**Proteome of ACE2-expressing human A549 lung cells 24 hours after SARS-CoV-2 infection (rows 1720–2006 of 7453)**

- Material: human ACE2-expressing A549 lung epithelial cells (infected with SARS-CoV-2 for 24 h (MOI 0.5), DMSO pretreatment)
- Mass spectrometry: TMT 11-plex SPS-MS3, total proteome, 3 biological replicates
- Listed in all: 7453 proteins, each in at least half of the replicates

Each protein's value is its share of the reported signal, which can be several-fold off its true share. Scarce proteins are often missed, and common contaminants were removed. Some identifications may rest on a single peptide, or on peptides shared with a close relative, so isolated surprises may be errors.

| gene name | protein | amount (%) |
| --- | --- | --- |
| SMAD2 | Mothers against decapentaplegic homolog 2 | 0.018 |
| RAP1A | Ras-related protein Rap-1A | 0.018 |
| NUP37 | Nucleoporin Nup37 | 0.018 |
| SARS2 | Serine--tRNA ligase, mitochondrial | 0.018 |
| PAF1 | RNA polymerase II-associated factor 1 homolog | 0.018 |
| SPCS2 | Signal peptidase complex subunit 2 | 0.018 |
| PSMB2 | Proteasome subunit beta type-2 | 0.017 |
| PPM1B | Protein phosphatase 1B | 0.017 |
| NUP85 | Nuclear pore complex protein Nup85 | 0.017 |
| SREK1 | Splicing regulatory glutamine/lysine-rich protein 1 | 0.017 |
| ITGB4 | Integrin beta-4 | 0.017 |
| CBR3 | Carbonyl reductase [NADPH] 3 | 0.017 |
| SERPINB9 | Serpin B9 | 0.017 |
| BAX | Apoptosis regulator BAX | 0.017 |
| NDUFA2 | NADH dehydrogenase [ubiquinone] 1 alpha subcomplex subunit 2 | 0.017 |
| NUDT9 | ADP-ribose pyrophosphatase, mitochondrial | 0.017 |
| SRGAP1 | SLIT-ROBO Rho GTPase-activating protein 1 | 0.017 |
| DENND4C | DENN domain-containing protein 4C | 0.017 |
| RELA | Transcription factor p65 | 0.017 |
| GPD1L | Glycerol-3-phosphate dehydrogenase 1-like protein | 0.017 |
| BSG | Basigin | 0.017 |
| THOC5 | THO complex subunit 5 | 0.017 |
| NCEH1 | Neutral cholesterol ester hydrolase 1 | 0.017 |
| TTC1 | Tetratricopeptide repeat protein 1 | 0.017 |
| MANF | Mesencephalic astrocyte-derived neurotrophic factor | 0.017 |
| PTPN1 | Tyrosine-protein phosphatase non-receptor type 1 | 0.017 |
| CDC73 | Parafibromin | 0.017 |
| MCMBP | Mini-chromosome maintenance complex-binding protein | 0.017 |
| ATP2B2 | Plasma membrane calcium-transporting ATPase 2 | 0.017 |
| BOLA2 | BolA-like protein 2 | 0.017 |
| ENO2 | Gamma-enolase | 0.017 |
| SEC62 | Translocation protein SEC62 | 0.017 |
| TGOLN2 | Trans-Golgi network integral membrane protein 2 | 0.017 |
| KIF23 | Kinesin-like protein KIF23 | 0.017 |
| NELFE | Negative elongation factor E | 0.017 |
| DNAJB12 | DnaJ homolog subfamily B member 12 | 0.017 |
| EML1 | Echinoderm microtubule-associated protein-like 1 | 0.017 |
| PPP2CA | Serine/threonine-protein phosphatase 2A catalytic subunit alpha isoform | 0.017 |
| NEMF | Ribosome quality control complex subunit NEMF | 0.017 |
| RAB18 | Ras-related protein Rab-18 | 0.017 |
| RAB5C | Ras-related protein Rab-5C | 0.017 |
| RBM12 | RNA-binding protein 12 | 0.017 |
| ABCF3 | ATP-binding cassette sub-family F member 3 | 0.017 |
| EXOC4 | Exocyst complex component 4 | 0.017 |
| LAMP1 | Lysosome-associated membrane glycoprotein 1 | 0.017 |
| ENSA | Alpha-endosulfine | 0.017 |
| HIBADH | 3-hydroxyisobutyrate dehydrogenase, mitochondrial | 0.017 |
| PPP2R2A | Serine/threonine-protein phosphatase 2A 55 kDa regulatory subunit B alpha isoform | 0.017 |
| CRAT | Carnitine O-acetyltransferase | 0.017 |
| ACAT2 | Acetyl-CoA acetyltransferase, cytosolic | 0.017 |
| COX6B1 | Cytochrome c oxidase subunit 6B1 | 0.017 |
| CTNNBL1 | Beta-catenin-like protein 1 | 0.017 |
| MRPL1 | Large ribosomal subunit protein uL1m | 0.017 |
| RBM3 | RNA-binding protein 3 | 0.017 |
| LARP7 | La-related protein 7 | 0.017 |
| IFI16 | Gamma-interferon-inducible protein 16 | 0.017 |
| VASP | Vasodilator-stimulated phosphoprotein | 0.017 |
| SH3GL1 | Endophilin-A2 | 0.017 |
| DHX36 | ATP-dependent DNA/RNA helicase DHX36 | 0.017 |
| ACAD9 | Complex I assembly factor ACAD9, mitochondrial | 0.017 |
| CYFIP1 | Cytoplasmic FMR1-interacting protein 1 | 0.017 |
| HDAC1 | Histone deacetylase 1 | 0.017 |
| BCL2L2 | Bcl-2-like protein 2 | 0.017 |
| FKBP15 | FK506-binding protein 15 | 0.017 |
| KIF2A | Kinesin-like protein KIF2A | 0.017 |
| AKR7A2 | Aflatoxin B1 aldehyde reductase member 2 | 0.017 |
| VPS4B | Vacuolar protein sorting-associated protein 4B | 0.017 |
| EDC4 | Enhancer of mRNA-decapping protein 4 | 0.017 |
| MLPH | Melanophilin | 0.017 |
| ATP6V1E1 | V-type proton ATPase subunit E 1 | 0.017 |
| CYC1 | Cytochrome c1, heme protein, mitochondrial | 0.017 |
| PUS7 | Pseudouridylate synthase 7 homolog | 0.017 |
| RAP1GDS1 | Rap1 GTPase-GDP dissociation stimulator 1 | 0.017 |
| TRIP13 | Pachytene checkpoint protein 2 homolog | 0.017 |
| NCLN | BOS complex subunit NCLN | 0.017 |
| UBXN4 | UBX domain-containing protein 4 | 0.017 |
| RPF2 | Ribosome production factor 2 homolog | 0.017 |
| SMARCA1 | SWI/SNF-related matrix-associated actin-dependent regulator of chromatin subfamily A member 1 | 0.017 |
| HM13 | Signal peptide peptidase | 0.017 |
| CLMN | Calmin | 0.017 |
| BAG3 | BAG family molecular chaperone regulator 3 | 0.017 |
| RPL37 | Large ribosomal subunit protein eL37 | 0.017 |
| CSNK1A1 | Casein kinase I isoform alpha | 0.017 |
| VPS16 | Vacuolar protein sorting-associated protein 16 homolog | 0.017 |
| SCD | Stearoyl-CoA desaturase | 0.017 |
| ASL | Argininosuccinate lyase | 0.017 |
| UBXN1 | UBX domain-containing protein 1 | 0.017 |
| PHF14 | PHD finger protein 14 | 0.017 |
| RAB1B | Ras-related protein Rab-1B | 0.017 |
| RRAGC | Ras-related GTP-binding protein C | 0.017 |
| CHERP | Calcium homeostasis endoplasmic reticulum protein | 0.017 |
| SNRNP40 | U5 small nuclear ribonucleoprotein 40 kDa protein | 0.017 |
| ARFGAP3 | ADP-ribosylation factor GTPase-activating protein 3 | 0.017 |
| SORD | Sorbitol dehydrogenase | 0.017 |
| SLC25A11 | Mitochondrial 2-oxoglutarate/malate carrier protein | 0.017 |
| GNB4 | Guanine nucleotide-binding protein subunit beta-4 | 0.017 |
| CPPED1 | Serine/threonine-protein phosphatase CPPED1 | 0.017 |
| LAS1L | Ribosomal biogenesis protein LAS1L | 0.017 |
| ZFYVE16 | Zinc finger FYVE domain-containing protein 16 | 0.017 |
| NT5C2 | Cytosolic purine 5'-nucleotidase | 0.017 |
| SEC22B | Vesicle-trafficking protein SEC22b | 0.017 |
| CHMP2B | Charged multivesicular body protein 2b | 0.017 |
| GPC1 | Glypican-1 | 0.017 |
| UBE2Z | Ubiquitin-conjugating enzyme E2 Z | 0.017 |
| GALNT2 | Polypeptide N-acetylgalactosaminyltransferase 2 | 0.017 |
| AP1G1 | AP-1 complex subunit gamma-1 | 0.017 |
| IVD | Isovaleryl-CoA dehydrogenase, mitochondrial | 0.017 |
| STT3A | Dolichyl-diphosphooligosaccharide--protein glycosyltransferase subunit STT3A | 0.017 |
| DCTN4 | Dynactin subunit 4 | 0.017 |
| MELTF | Melanotransferrin | 0.017 |
| KPNA4 | Importin subunit alpha-3 | 0.017 |
| MYDGF | Myeloid-derived growth factor | 0.017 |
| PTK2 | Focal adhesion kinase 1 | 0.017 |
| DDT | D-dopachrome decarboxylase | 0.017 |
| FNBP1 | Formin-binding protein 1 | 0.017 |
| IK | Protein Red | 0.017 |
| NAGK | N-acetyl-D-glucosamine kinase | 0.017 |
| MBNL1 | Muscleblind-like protein 1 | 0.017 |
| PSMD10 | 26S proteasome non-ATPase regulatory subunit 10 | 0.017 |
| NUMB | Protein numb homolog | 0.017 |
| PLCB3 | 1-phosphatidylinositol 4,5-bisphosphate phosphodiesterase beta-3 | 0.017 |
| HEATR5A | HEAT repeat-containing protein 5A | 0.017 |
| PCNP | PEST proteolytic signal-containing nuclear protein | 0.017 |
| NDUFS8 | NADH dehydrogenase [ubiquinone] iron-sulfur protein 8, mitochondrial | 0.017 |
| SUMF2 | Inactive C-alpha-formylglycine-generating enzyme 2 | 0.017 |
| TOMM34 | Mitochondrial import receptor subunit TOM34 | 0.016 |
| CNOT2 | CCR4-NOT transcription complex subunit 2 | 0.016 |
| ACSF2 | Medium-chain acyl-CoA ligase ACSF2, mitochondrial | 0.016 |
| VPS50 | Syndetin | 0.016 |
| CHLSN | Protein cholesin | 0.016 |
| CPT1A | Carnitine O-palmitoyltransferase 1, liver isoform | 0.016 |
| TAX1BP3 | Tax1-binding protein 3 | 0.016 |
| PXN | Paxillin | 0.016 |
| SIN3A | Paired amphipathic helix protein Sin3a | 0.016 |
| DDX24 | ATP-dependent RNA helicase DDX24 | 0.016 |
| SSR4 | Translocon-associated protein subunit delta | 0.016 |
| HMGCL | Hydroxymethylglutaryl-CoA lyase, mitochondrial | 0.016 |
| ARHGEF10 | Rho guanine nucleotide exchange factor 10 | 0.016 |
| KIF4A | Chromosome-associated kinesin KIF4A | 0.016 |
| SF3A2 | Splicing factor 3A subunit 2 | 0.016 |
| ABHD14B | Putative protein-lysine deacylase ABHD14B | 0.016 |
| NAE1 | NEDD8-activating enzyme E1 regulatory subunit | 0.016 |
| NDUFV1 | NADH dehydrogenase [ubiquinone] flavoprotein 1, mitochondrial | 0.016 |
| EPS15L1 | Epidermal growth factor receptor substrate 15-like 1 | 0.016 |
| PIR | Pirin | 0.016 |
| CTNNB1 | Catenin beta-1 | 0.016 |
| FUS | RNA-binding protein FUS | 0.016 |
| B4GALT1 | Beta-1,4-galactosyltransferase 1 | 0.016 |
| GOLM2 | Protein GOLM2 | 0.016 |
| TIAL1 | Nucleolysin TIAR | 0.016 |
| EEF1E1 | Eukaryotic translation elongation factor 1 epsilon-1 | 0.016 |
| GTPBP10 | GTP-binding protein 10 | 0.016 |
| LXN | Latexin | 0.016 |
| NOL9 | Polynucleotide 5'-hydroxyl-kinase NOL9 | 0.016 |
| NDRG1 | Protein NDRG1 | 0.016 |
| CDK12 | Cyclin-dependent kinase 12 | 0.016 |
| ABR | Active breakpoint cluster region-related protein | 0.016 |
| RABGAP1 | Rab GTPase-activating protein 1 | 0.016 |
| PARD3 | Partitioning defective 3 homolog | 0.016 |
| SNX8 | Sorting nexin-8 | 0.016 |
| NELFB | Negative elongation factor B | 0.016 |
| XPO5 | Exportin-5 | 0.016 |
| FANCI | Fanconi anemia group I protein | 0.016 |
| FAM3C | Protein FAM3C | 0.016 |
| TARS2 | Threonine--tRNA ligase, mitochondrial | 0.016 |
| HIBCH | 3-hydroxyisobutyryl-CoA hydrolase, mitochondrial | 0.016 |
| EPHA2 | Ephrin type-A receptor 2 | 0.016 |
| DDX50 | ATP-dependent RNA helicase DDX50 | 0.016 |
| RBM22 | Pre-mRNA-splicing factor RBM22 | 0.016 |
| PGM2L1 | Glucose 1,6-bisphosphate synthase | 0.016 |
| MTOR | Serine/threonine-protein kinase mTOR | 0.016 |
| LLGL2 | LLGL scribble cell polarity complex component 2 | 0.016 |
| RAI1 | Retinoic acid-induced protein 1 | 0.016 |
| PPP4R3A | Serine/threonine-protein phosphatase 4 regulatory subunit 3A | 0.016 |
| THYN1 | Thymocyte nuclear protein 1 | 0.016 |
| TPPP3 | Tubulin polymerization-promoting protein family member 3 | 0.016 |
| PCYT2 | Ethanolamine-phosphate cytidylyltransferase | 0.016 |
| SNW1 | SNW domain-containing protein 1 | 0.016 |
| SYPL1 | Synaptophysin-like protein 1 | 0.016 |
| NUP107 | Nuclear pore complex protein Nup107 | 0.016 |
| GOLGA5 | Golgin subfamily A member 5 | 0.016 |
| DYNC1LI2 | Cytoplasmic dynein 1 light intermediate chain 2 | 0.016 |
| AKAP1 | A-kinase anchor protein 1, mitochondrial | 0.016 |
| MAPRE3 | Microtubule-associated protein RP/EB family member 3 | 0.016 |
| FKBP9 | Peptidyl-prolyl cis-trans isomerase FKBP9 | 0.016 |
| C3 | Complement C3 | 0.016 |
| FKBP1A | Peptidyl-prolyl cis-trans isomerase FKBP1A | 0.016 |
| PMPCA | Mitochondrial-processing peptidase subunit alpha | 0.016 |
| NDUFA5 | NADH dehydrogenase [ubiquinone] 1 alpha subcomplex subunit 5 | 0.016 |
| DNTTIP2 | Deoxynucleotidyltransferase terminal-interacting protein 2 | 0.016 |
| UBA3 | NEDD8-activating enzyme E1 catalytic subunit | 0.016 |
| MTHFD1L | Monofunctional C1-tetrahydrofolate synthase, mitochondrial | 0.016 |
| PNP | Purine nucleoside phosphorylase | 0.016 |
| GRIPAP1 | GRIP1-associated protein 1 | 0.016 |
| TACO1 | Translational activator of cytochrome c oxidase 1 | 0.016 |
| SLC16A1 | Monocarboxylate transporter 1 | 0.016 |
| IFI35 | Interferon-induced 35 kDa protein | 0.016 |
| PSPH | Phosphoserine phosphatase | 0.016 |
| TCEAL4 | Transcription elongation factor A protein-like 4 | 0.016 |
| UBE2O | (E3-independent) E2 ubiquitin-conjugating enzyme | 0.016 |
| MRPS5 | Small ribosomal subunit protein uS5m | 0.016 |
| ATP1B3 | Sodium/potassium-transporting ATPase subunit beta-3 | 0.016 |
| PCBP1 | Poly(rC)-binding protein 1 | 0.016 |
| EIF2B2 | Translation initiation factor eIF2B subunit beta | 0.016 |
| APEH | Acylamino-acid-releasing enzyme | 0.016 |
| NSUN5 | 28S rRNA (cytosine-C(5))-methyltransferase | 0.016 |
| OCIAD2 | OCIA domain-containing protein 2 | 0.016 |
| MRM3 | rRNA methyltransferase 3, mitochondrial | 0.016 |
| DCTPP1 | dCTP pyrophosphatase 1 | 0.016 |
| RPP40 | Ribonuclease P protein subunit p40 | 0.016 |
| OGT | UDP-N-acetylglucosamine--peptide N-acetylglucosaminyltransferase 110 kDa subunit | 0.016 |
| KIFC3 | Kinesin-like protein KIFC3 | 0.016 |
| MRPL9 | Large ribosomal subunit protein bL9m | 0.016 |
| ME2 | NAD-dependent malic enzyme, mitochondrial | 0.016 |
| SLC25A10 | Mitochondrial dicarboxylate carrier | 0.016 |
| RPS26 | Small ribosomal subunit protein eS26 | 0.016 |
| NPC1 | NPC intracellular cholesterol transporter 1 | 0.016 |
| NUP155 | Nuclear pore complex protein Nup155 | 0.016 |
| PIP4K2C | Phosphatidylinositol 5-phosphate 4-kinase type-2 gamma | 0.016 |
| PIK3C2A | Phosphatidylinositol 4-phosphate 3-kinase C2 domain-containing subunit alpha | 0.016 |
| CDC42BPA | Serine/threonine-protein kinase MRCK alpha | 0.016 |
| SERPINB6 | Serpin B6 | 0.016 |
| DDX41 | Probable ATP-dependent RNA helicase DDX41 | 0.016 |
| RO60 | RNA-binding protein RO60 | 0.015 |
| AFAP1L2 | Actin filament-associated protein 1-like 2 | 0.015 |
| RBBP6 | E3 ubiquitin-protein ligase RBBP6 | 0.015 |
| GRWD1 | Glutamate-rich WD repeat-containing protein 1 | 0.015 |
| APP | Amyloid-beta precursor protein | 0.015 |
| AK1 | Adenylate kinase isoenzyme 1 | 0.015 |
| YTHDF3 | YTH domain-containing family protein 3 | 0.015 |
| NMD3 | 60S ribosomal export protein NMD3 | 0.015 |
| AGRN | Agrin | 0.015 |
| SNX27 | Sorting nexin-27 | 0.015 |
| CAVIN2 | Caveolae-associated protein 2 | 0.015 |
| DCPS | m7GpppX diphosphatase | 0.015 |
| RAB2A | Ras-related protein Rab-2A | 0.015 |
| PML | Protein PML | 0.015 |
| POLR1B | DNA-directed RNA polymerase I subunit RPA2 | 0.015 |
| UBE2I | SUMO-conjugating enzyme UBC9 | 0.015 |
| PPP3R1 | Calcineurin subunit B type 1 | 0.015 |
| LYPLA2 | Acyl-protein thioesterase 2 | 0.015 |
| TOR1AIP2 | Torsin-1A-interacting protein 2 | 0.015 |
| UBE2V1 | Ubiquitin-conjugating enzyme E2 variant 1 | 0.015 |
| SCFD1 | Sec1 family domain-containing protein 1 | 0.015 |
| VRK1 | Serine/threonine-protein kinase VRK1 | 0.015 |
| ENOPH1 | Enolase-phosphatase E1 | 0.015 |
| GOLGA2 | Golgin subfamily A member 2 | 0.015 |
| INPP4B | Inositol polyphosphate 4-phosphatase type II | 0.015 |
| ILKAP | Integrin-linked kinase-associated serine/threonine phosphatase 2C | 0.015 |
| MRPS35 | Small ribosomal subunit protein mS35 | 0.015 |
| CWC15 | Spliceosome-associated protein CWC15 homolog | 0.015 |
| ECHDC1 | Ethylmalonyl-CoA decarboxylase | 0.015 |
| NDUFB11 | NADH dehydrogenase [ubiquinone] 1 beta subcomplex subunit 11, mitochondrial | 0.015 |
| PURB | Transcriptional regulator protein Pur-beta | 0.015 |
| MRPL37 | Large ribosomal subunit protein mL37 | 0.015 |
| ARGLU1 | Arginine and glutamate-rich protein 1 | 0.015 |
| MRPL51 | Large ribosomal subunit protein mL51 | 0.015 |
| ELMO2 | Engulfment and cell motility protein 2 | 0.015 |
| IREB2 | Iron-responsive element-binding protein 2 | 0.015 |
| UBR7 | Putative E3 ubiquitin-protein ligase UBR7 | 0.015 |
| MRPS16 | Small ribosomal subunit protein bS16m | 0.015 |
| PYCR2 | Pyrroline-5-carboxylate reductase 2 | 0.015 |
| WASL | Actin nucleation-promoting factor WASL | 0.015 |
| PPP1R10 | Serine/threonine-protein phosphatase 1 regulatory subunit 10 | 0.015 |
| CWF19L1 | CWF19-like protein 1 | 0.015 |
| PPAT | Amidophosphoribosyltransferase | 0.015 |
| PAK1IP1 | p21-activated protein kinase-interacting protein 1 | 0.015 |
| PPIE | Peptidyl-prolyl cis-trans isomerase E | 0.015 |
| FKBP8 | Peptidyl-prolyl cis-trans isomerase FKBP8 | 0.015 |
| ALDH5A1 | Succinate-semialdehyde dehydrogenase, mitochondrial | 0.015 |
| LYPLA1 | Acyl-protein thioesterase 1 | 0.015 |
| HNRNPAB | Heterogeneous nuclear ribonucleoprotein A/B | 0.015 |
| PKN1 | Serine/threonine-protein kinase N1 | 0.015 |
| CLPB | Mitochondrial disaggregase | 0.015 |
| CDK5RAP3 | CDK5 regulatory subunit-associated protein 3 | 0.015 |
| GTF2E2 | Transcription initiation factor IIE subunit beta | 0.015 |
| DIMT1 | Dimethyladenosine transferase | 0.015 |
| WBP2 | WW domain-binding protein 2 | 0.015 |
| HIP1R | Huntingtin-interacting protein 1-related protein | 0.015 |
| RIF1 | Telomere-associated protein RIF1 | 0.015 |
| ZMPSTE24 | CAAX prenyl protease 1 homolog | 0.015 |
| CTPS2 | CTP synthase 2 | 0.015 |
| STX4 | Syntaxin-4 | 0.015 |
| ARMT1 | Damage-control phosphatase ARMT1 | 0.015 |
| GBA1 | Lysosomal acid glucosylceramidase | 0.015 |
| SRC | Proto-oncogene tyrosine-protein kinase Src | 0.015 |
| MTCL1 | Microtubule cross-linking factor 1 | 0.015 |